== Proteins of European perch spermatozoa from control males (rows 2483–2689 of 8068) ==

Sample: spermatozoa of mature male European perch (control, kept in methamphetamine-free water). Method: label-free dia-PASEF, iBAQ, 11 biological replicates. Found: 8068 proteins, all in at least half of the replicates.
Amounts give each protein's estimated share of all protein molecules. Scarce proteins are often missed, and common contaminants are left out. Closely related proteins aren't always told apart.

2483. EPR50_G00140410 Putative monooxygenase p33MONOX | 9.3 ppm, detected in 9 of 11
2484. EPR50_G00018070 C2H2-type domain-containing protein | 9.3 ppm, detected in 10 of 11
2485. PFLUV_G00144750 Bardet-Biedl syndrome 5 protein homolog | 9.3 ppm
2486. EPR50_G00135530 DUF1907 domain-containing protein | 9.3 ppm, detected in 9 of 11
2487. EPR50_G00081530 Cytohesin Ubiquitin Protein Inducing domain-containing protein | 9.3 ppm, detected in 10 of 11
2488. PFLUV_G00276360 Uncharacterized protein | 9.3 ppm, detected in 10 of 11
2489. PFLUV_G00000150 RRM domain-containing protein | 9.3 ppm, detected in 10 of 11
2490. EPR50_G00195320 RING-type domain-containing protein | 9.3 ppm
2491. EPR50_G00092070 WASP like actin nucleation promoting factor a | 9.3 ppm, detected in 9 of 11
2492. EPR50_G00016980 Replication factor C subunit 1 | 9.3 ppm, detected in 10 of 11
2493. AARS Alanine--tRNA ligase | 9.3 ppm
2494. PFLUV_G00164310 N-acetyl-D-glucosamine kinase | 9.3 ppm, detected in 8 of 11
2495. EPR50_G00190340 RalBP1-associated Eps domain-containing protein 1 | 9.2 ppm, detected in 8 of 11
2496. EPR50_G00155010 Mitochondrial elongation factor 1 | 9.2 ppm
2497. EPR50_G00055770 Leucine zipper tumor suppressor 1 | 9.2 ppm
2498. EPR50_G00156320 GTP-binding protein 1 | 9.2 ppm, detected in 8 of 11
2499. PFLUV_G00191820 Tricarboxylate transport protein, mitochondrial-like | 9.2 ppm, detected in 8 of 11
2500. PFLUV_G00193500 Myotubularin-related protein 2 | 9.2 ppm
2501. PFLUV_G00024870 Methyltransferase type 11 domain-containing protein | 9.2 ppm, detected in 8 of 11
2502. PFLUV_G00199230 cholesterol 7-desaturase | 9.2 ppm, detected in 10 of 11
2503. EPR50_G00052320 SH2 domain-containing protein | 9.2 ppm
2504. PFLUV_G00007520 RNA helicase | 9.2 ppm, detected in 9 of 11
2505. PFLUV_G00056780 Small ribosomal subunit protein mS25 | 9.2 ppm, detected in 7 of 11
2506. EPR50_G00037250 ITPR-interacting domain-containing protein | 9.2 ppm, detected in 8 of 11
2507. EPR50_G00042360 Angiogenic factor with G patch and FHA domains 1 | 9.1 ppm
2508. PFLUV_G00127910 Band 3 cytoplasmic domain-containing protein | 9.1 ppm, detected in 10 of 11
2509. PFLUV_G00081360 Coiled-coil domain-containing protein 127 | 9.1 ppm, detected in 9 of 11
2510. PFLUV_G00151620 PAW domain-containing protein | 9.1 ppm, detected in 10 of 11
2511. PFLUV_G00223600 Growth/differentiation factor 10 | 9.1 ppm, detected in 8 of 11
2512. PFLUV_G00047210 MYND-type domain-containing protein | 9.1 ppm
2513. EPR50_G00031990 NACHT domain-containing protein | 9.1 ppm, detected in 9 of 11
2514. PFLUV_G00073450 C2H2-type domain-containing protein | 9.1 ppm
2515. PFLUV_G00016540 Uncharacterized protein | 9.1 ppm, detected in 10 of 11
2516. PFLUV_G00019170 Uncharacterized protein | 9.1 ppm
2517. EPR50_G00027000 Arf-GAP domain-containing protein | 9.1 ppm, detected in 10 of 11
2518. EPR50_G00199490 G-protein coupled receptors family 1 profile domain-containing protein | 9.1 ppm, detected in 8 of 11
2519. PFLUV_G00056840 Proline-rich transmembrane protein 3 | 9.1 ppm, detected in 9 of 11
2520. EPR50_G00173860 Tantalus-like domain-containing protein | 9.1 ppm, detected in 10 of 11
2521. PFLUV_G00045410 Family with sequence similarity 107 member A | 9.1 ppm, detected in 7 of 11
2522. PFLUV_G00135510 ATP-dependent RNA helicase DHX30 | 9.1 ppm, detected in 7 of 11
2523. PFLUV_G00031540 Brain-derived neurotrophic factor | 9.1 ppm, detected in 7 of 11
2524. EPR50_G00065150 Vps72/YL1 C-terminal domain-containing protein | 9.1 ppm, detected in 8 of 11
2525. EPR50_G00153220 Chromatin target of PRMT1 protein C-terminal domain-containing protein | 9 ppm, detected in 7 of 11
2526. EPR50_G00122350 Uncharacterized protein | 9 ppm, detected in 10 of 11
2527. EPR50_G00028330 WW domain-containing protein | 9 ppm
2528. PFLUV_G00134090 NAD(+) kinase | 9 ppm, detected in 9 of 11
2529. EPR50_G00164960 Bloodthirsty-related gene family, member 30 | 9 ppm, detected in 9 of 11
2530. EPR50_G00154660 BZIP domain-containing protein | 9 ppm
2531. PFLUV_G00215150 Serine/threonine-protein phosphatase | 9 ppm, detected in 8 of 11
2532. EPR50_G00112240 Sodium/hydrogen exchanger | 9 ppm
2533. PFLUV_G00127310 Calnexin | 9 ppm, detected in 10 of 11
2534. EPR50_G00040160 6-phosphofructo-2-kinase domain-containing protein | 9 ppm, detected in 10 of 11
2535. EPR50_G00057160 Endosome-associated-trafficking regulator 1 | 9 ppm, detected in 10 of 11
2536. EPR50_G00087450 AT-rich interactive domain-containing protein 3 | 9 ppm, detected in 9 of 11
2537. PFLUV_G00255370 Uncharacterized protein | 9 ppm, detected in 6 of 11
2538. PFLUV_G00200270 Actin-related protein 2/3 complex subunit 3 | 9 ppm, detected in 9 of 11
2539. PFLUV_G00095160 Large ribosomal subunit protein uL15 | 9 ppm, detected in 7 of 11
2540. PFLUV_G00148140 Sema domain-containing protein | 9 ppm, detected in 8 of 11
2541. PFLUV_G00229670 Coiled-coil domain-containing protein 177 | 9 ppm
2542. PFLUV_G00170580 Uncharacterized protein | 9 ppm, detected in 8 of 11
2543. PFLUV_G00032320 60S ribosomal protein L13 | 9 ppm, detected in 9 of 11
2544. PFLUV_G00273950 Sodium/potassium-transporting ATPase subunit alpha | 9 ppm
2545. PFLUV_G00147100 PB1 domain-containing protein | 9 ppm, detected in 7 of 11
2546. EPR50_G00162110 Polycomb protein VEFS-Box domain-containing protein | 8.9 ppm
2547. EPR50_G00002000 Casein kinase I isoform gamma-1 | 8.9 ppm
2548. EPR50_G00057240 BHLH domain-containing protein | 8.9 ppm, detected in 7 of 11
2549. EPR50_G00120190 Abnormal spindle-like microcephaly-associated protein ASH domain-containing protein | 8.9 ppm, detected in 6 of 11
2550. PFLUV_G00230450 DUF4549 domain-containing protein | 8.9 ppm
2551. EPR50_G00042040 Histone deacetylase | 8.9 ppm
2552. PFLUV_G00220020 Enoyl reductase (ER) domain-containing protein | 8.9 ppm, detected in 10 of 11
2553. PFLUV_G00022070 E3 ubiquitin-protein ligase CBL | 8.9 ppm
2554. EPR50_G00060010 AH domain-containing protein | 8.9 ppm, detected in 10 of 11
2555. PFLUV_G00029130 Potassium voltage-gated channel subfamily KQT member 1 | 8.9 ppm, detected in 8 of 11
2556. PFLUV_G00171320 C2H2-type domain-containing protein | 8.9 ppm, detected in 7 of 11
2557. PFLUV_G00162390 PH domain-containing protein | 8.9 ppm
2558. EPR50_G00148950 Stathmin domain-containing protein 1 | 8.9 ppm, detected in 8 of 11
2559. PFLUV_G00156810 Pericentrin/AKAP-450 centrosomal targeting domain-containing protein | 8.9 ppm
2560. PFLUV_G00158500 Protein misato homolog 1 | 8.9 ppm, detected in 8 of 11
2561. PFLUV_G00096490 WW domain-containing oxidoreductase | 8.9 ppm, detected in 9 of 11
2562. PFLUV_G00115430 RalBP1-associated Eps domain-containing protein 2 | 8.9 ppm
2563. EPR50_G00145470 Hydroxysteroid (17-beta) dehydrogenase 8 | 8.9 ppm, detected in 8 of 11
2564. PFLUV_G00139710 Mitochondrial import inner membrane translocase subunit TIM44 | 8.9 ppm
2565. EPR50_G00193520 PWWP domain-containing protein | 8.9 ppm, detected in 10 of 11
2566. EPR50_G00230650 PH domain-containing protein | 8.9 ppm, detected in 10 of 11
2567. PFLUV_G00121720 Cyclin N-terminal domain-containing protein | 8.9 ppm, detected in 7 of 11
2568. EPR50_G00132380 C2H2-type domain-containing protein | 8.8 ppm, detected in 9 of 11
2569. EPR50_G00042430 non-specific serine/threonine protein kinase | 8.8 ppm, detected in 10 of 11
2570. EPR50_G00016690 Wolframin | 8.8 ppm, detected in 9 of 11
2571. PFLUV_G00135730 Cadherin domain-containing protein | 8.8 ppm
2572. PFLUV_G00116730 Homeobox domain-containing protein | 8.8 ppm
2573. EPR50_G00208270 PWI domain-containing protein | 8.8 ppm
2574. EPR50_G00227530 Aspartyl/asparaginy/proline hydroxylase domain-containing protein | 8.8 ppm
2575. EPR50_G00209210 Apoptogenic protein 1, mitochondrial | 8.8 ppm, detected in 9 of 11
2576. EPR50_G00157630 Coronin | 8.8 ppm
2577. PFLUV_G00180710 Nucleobindin-1 | 8.8 ppm, detected in 7 of 11
2578. PFLUV_G00270730 Uncharacterized protein | 8.8 ppm, detected in 7 of 11
2579. EPR50_G00147350 dolichyl-diphosphooligosaccharide--protein glycotransferase | 8.8 ppm, detected in 7 of 11
2580. PFLUV_G00162850 Acyl-coenzyme A oxidase | 8.8 ppm, detected in 10 of 11
2581. PFLUV_G00059500 Uncharacterized protein | 8.8 ppm
2582. EPR50_G00160330 Cyclin-dependent kinase 12 | 8.8 ppm
2583. PFLUV_G00264800 Ras-associating domain-containing protein | 8.8 ppm, detected in 9 of 11
2584. PFLUV_G00007100 Dof-type domain-containing protein | 8.8 ppm, detected in 7 of 11
2585. PFLUV_G00219060 NTR domain-containing protein | 8.8 ppm
2586. PFLUV_G00146000 Integrase catalytic domain-containing protein | 8.8 ppm
2587. PFLUV_G00166730 dual-specificity kinase | 8.7 ppm, detected in 10 of 11
2588. PFLUV_G00019260 PHD-type domain-containing protein | 8.7 ppm, detected in 8 of 11
2589. PFLUV_G00130660 RING-type domain-containing protein | 8.7 ppm, detected in 7 of 11
2590. PFLUV_G00202090 Mediator of RNA polymerase II transcription subunit 13 | 8.7 ppm
2591. PFLUV_G00134060 Polyhomeotic-like protein 3 | 8.7 ppm, detected in 6 of 11
2592. PFLUV_G00101390 MOB kinase activator 2 | 8.7 ppm, detected in 9 of 11
2593. PFLUV_G00161750 Uncharacterized protein | 8.7 ppm, detected in 7 of 11
2594. PFLUV_G00063400 Protein kinase domain-containing protein | 8.7 ppm, detected in 10 of 11
2595. EPR50_G00200850 Protein TALPID3 | 8.7 ppm, detected in 8 of 11
2596. EPR50_G00195060 NHS-like protein 2 | 8.7 ppm
2597. PFLUV_G00198820 PIPK domain-containing protein | 8.7 ppm, detected in 9 of 11
2598. PFLUV_G00107000 methylcrotonoyl-CoA carboxylase | 8.7 ppm
2599. PFLUV_G00101490 E3 ubiquitin/ISG15 ligase TRIM25-like | 8.7 ppm, detected in 8 of 11
2600. PFLUV_G00116430 Tyrosine-protein kinase | 8.7 ppm, detected in 7 of 11
2601. PFLUV_G00128160 DUF1308 domain-containing protein | 8.7 ppm, detected in 8 of 11
2602. PFLUV_G00100310 Uncharacterized protein | 8.7 ppm, detected in 6 of 11
2603. EPR50_G00138040 Ig-like domain-containing protein | 8.7 ppm, detected in 9 of 11
2604. EPR50_G00006150 rRNA adenine N(6)-methyltransferase | 8.7 ppm, detected in 10 of 11
2605. PFLUV_G00139590 Ras-related protein Rab-3 | 8.7 ppm, detected in 8 of 11
2606. PFLUV_G00003500 Beta-1,4-mannosyl-glycoprotein 4-beta-N-acetylglucosaminyltransferase | 8.7 ppm, detected in 9 of 11
2607. PFLUV_G00007440 BTB/POZ domain-containing protein | 8.7 ppm
2608. PFLUV_G00092800 BTB domain-containing protein | 8.6 ppm, detected in 7 of 11
2609. EPR50_G00161140 Rab-GAP TBC domain-containing protein | 8.6 ppm, detected in 9 of 11
2610. PFLUV_G00003740 Dynein heavy chain domain-containing protein 1 | 8.6 ppm
2611. EPR50_G00162540 CASK interacting protein 1 | 8.6 ppm
2612. PFLUV_G00146500 Ig-like domain-containing protein | 8.6 ppm, detected in 8 of 11
2613. PFLUV_G00078320 BTB domain-containing protein | 8.6 ppm, detected in 9 of 11
2614. EPR50_G00190020 Uncharacterized protein | 8.6 ppm, detected in 9 of 11
2615. EPR50_G00206480 DDE Tnp4 domain-containing protein | 8.6 ppm
2616. EPR50_G00180680 Cilia- and flagella-associated protein 36 | 8.6 ppm, detected in 10 of 11
2617. EPR50_G00139670 Glucocorticoid receptor | 8.6 ppm, detected in 9 of 11
2618. PFLUV_G00192290 Purine-rich element binding protein Aa | 8.6 ppm, detected in 6 of 11
2619. PFLUV_G00061660 Dolichyl-diphosphooligosaccharide--protein glycosyltransferase 48 kDa subunit | 8.6 ppm, detected in 7 of 11
2620. PFLUV_G00099060 Disintegrin and metalloproteinase domain-containing protein 10 | 8.6 ppm, detected in 9 of 11
2621. PFLUV_G00094090 AAA+ ATPase domain-containing protein | 8.6 ppm
2622. EPR50_G00196610 Tetratricopeptide repeat protein 5 OB fold domain-containing protein | 8.6 ppm, detected in 10 of 11
2623. EPR50_G00208940 Peptidase S1 domain-containing protein | 8.6 ppm, detected in 6 of 11
2624. PFLUV_G00138770 Methyltransferase-like protein 17, mitochondrial | 8.6 ppm, detected in 9 of 11
2625. PFLUV_G00180210 RUN domain-containing protein | 8.6 ppm, detected in 7 of 11
2626. EPR50_G00182610 Anaphylatoxin-like domain-containing protein | 8.5 ppm, detected in 10 of 11
2627. EPR50_G00150120 Uncharacterized protein | 8.5 ppm, detected in 7 of 11
2628. PFLUV_G00057450 Spermatogenesis-associated protein 2 PUB-like domain-containing protein | 8.5 ppm, detected in 10 of 11
2629. EPR50_G00216730 non-specific serine/threonine protein kinase | 8.5 ppm, detected in 8 of 11
2630. PFLUV_G00061240 Helicase ARIP4 | 8.5 ppm, detected in 10 of 11
2631. PFLUV_G00276570 SH2 domain-containing protein | 8.5 ppm, detected in 10 of 11
2632. PFLUV_G00212270 G-patch domain-containing protein | 8.5 ppm, detected in 10 of 11
2633. PFLUV_G00121550 Glucosamine-6-phosphate isomerase | 8.5 ppm, detected in 7 of 11
2634. EPR50_G00215490 VWFA domain-containing protein | 8.5 ppm
2635. PFLUV_G00121880 Uncharacterized protein | 8.5 ppm, detected in 9 of 11
2636. PFLUV_G00134080 c-SKI SMAD4-binding domain-containing protein | 8.5 ppm
2637. EPR50_G00027250 Cyclin-L1 | 8.5 ppm, detected in 9 of 11
2638. PFLUV_G00074070 LRRC8 pannexin-like TM region domain-containing protein | 8.5 ppm, detected in 10 of 11
2639. PFLUV_G00014900 NACHT domain-containing protein | 8.5 ppm, detected in 10 of 11
2640. PFLUV_G00268520 ATP-dependent DNA helicase | 8.5 ppm
2641. EPR50_G00243980 Thiolase N-terminal domain-containing protein | 8.5 ppm, detected in 10 of 11
2642. PFLUV_G00189580 Gamma-aminobutyric acid receptor subunit gamma-2 | 8.5 ppm, detected in 9 of 11
2643. PFLUV_G00000550 Wiskott-Aldrich syndrome protein family member | 8.5 ppm, detected in 9 of 11
2644. PFLUV_G00160710 Ig-like domain-containing protein | 8.5 ppm, detected in 10 of 11
2645. EPR50_G00239370 Coiled-coil domain-containing protein 14 | 8.5 ppm, detected in 10 of 11
2646. EPR50_G00019480 Collagen type XVII alpha 1 chain | 8.5 ppm
2647. PFLUV_G00099930 BTB domain-containing protein | 8.5 ppm, detected in 7 of 11
2648. EPR50_G00057410 snRNA-activating protein complex subunit 4 | 8.4 ppm
2649. PFLUV_G00021950 Elastin | 8.4 ppm
2650. EPR50_G00166480 Myosin tail domain-containing protein | 8.4 ppm
2651. PFLUV_G00218610 Uncharacterized protein | 8.4 ppm, detected in 8 of 11
2652. EPR50_G00198600 Galactosylgalactosylxylosylprotein 3-beta-glucuronosyltransferase | 8.4 ppm, detected in 9 of 11
2653. PFLUV_G00129010 Ran-binding protein 9 | 8.4 ppm
2654. EPR50_G00192570 Serine/threonine-protein phosphatase 4 regulatory subunit 4 | 8.4 ppm, detected in 10 of 11
2655. EPR50_G00126850 SPRY-associated domain-containing protein | 8.4 ppm, detected in 8 of 11
2656. PFLUV_G00000480 NACHT domain-containing protein | 8.4 ppm, detected in 6 of 11
2657. PFLUV_G00109950 ubiquitinyl hydrolase 1 | 8.4 ppm, detected in 10 of 11
2658. EPR50_G00111520 Sulfatase N-terminal domain-containing protein | 8.4 ppm, detected in 10 of 11
2659. EPR50_G00137500 Neuregulin 2a | 8.4 ppm, detected in 10 of 11
2660. PFLUV_G00194600 Uncharacterized protein | 8.4 ppm, detected in 9 of 11
2661. PFLUV_G00094160 Protein kinase domain-containing protein | 8.4 ppm, detected in 6 of 11
2662. PFLUV_G00062430 IF rod domain-containing protein | 8.4 ppm, detected in 9 of 11
2663. PFLUV_G00222420 Uncharacterized protein | 8.4 ppm, detected in 9 of 11
2664. PFLUV_G00208980 G-protein coupled receptors family 3 profile domain-containing protein | 8.4 ppm, detected in 9 of 11
2665. PFLUV_G00266540 MCM10 OB-fold domain-containing protein | 8.4 ppm
2666. EPR50_G00016510 protein-tyrosine-phosphatase | 8.4 ppm, detected in 10 of 11
2667. PFLUV_G00214400 Hippocalcin-like protein 1 | 8.4 ppm, detected in 7 of 11
2668. PFLUV_G00057540 Glutathione hydrolase | 8.4 ppm, detected in 10 of 11
2669. PFLUV_G00257250 Large ribosomal subunit protein uL15m | 8.4 ppm, detected in 10 of 11
2670. EPR50_G00234230 Podocalyxin | 8.4 ppm, detected in 8 of 11
2671. PFLUV_G00009040 Family with sequence similarity 114 member A1 | 8.4 ppm, detected in 8 of 11
2672. EPR50_G00159900 Homologous-pairing protein 2 homolog | 8.4 ppm, detected in 8 of 11
2673. EPR50_G00146370 Sodium/hydrogen exchanger | 8.4 ppm
2674. PFLUV_G00058480 SKICH domain-containing protein | 8.3 ppm, detected in 10 of 11
2675. EPR50_G00125890 SH3 domain-containing protein | 8.3 ppm
2676. PFLUV_G00045920 Hepatocyte growth factor-like protein | 8.3 ppm, detected in 10 of 11
2677. PFLUV_G00048310 Kinesin-like protein | 8.3 ppm, detected in 6 of 11
2678. PFLUV_G00063170 Calponin-homology (CH) domain-containing protein | 8.3 ppm
2679. PFLUV_G00101740 Cadherin domain-containing protein | 8.3 ppm, detected in 8 of 11
2680. PFLUV_G00131320 Uncharacterized protein | 8.3 ppm, detected in 8 of 11
2681. PFLUV_G00184770 CXXC-type domain-containing protein | 8.3 ppm
2682. EPR50_G00112020 Palmitoyltransferase | 8.3 ppm, detected in 10 of 11
2683. PFLUV_G00244460 Calpain catalytic domain-containing protein | 8.3 ppm
2684. EPR50_G00117520 TIR domain-containing protein | 8.3 ppm, detected in 6 of 11
2685. PFLUV_G00102120 Aminopeptidase | 8.3 ppm, detected in 9 of 11
2686. PFLUV_G00209150 Potassium channel domain-containing protein | 8.3 ppm, detected in 10 of 11
2687. EPR50_G00119120 Mitogen-activated protein kinase kinase kinase | 8.3 ppm, detected in 10 of 11
2688. EPR50_G00233430 ARID domain-containing protein | 8.3 ppm
2689. EPR50_G00128080 Zinc finger, ZZ-type containing 3 | 8.3 ppm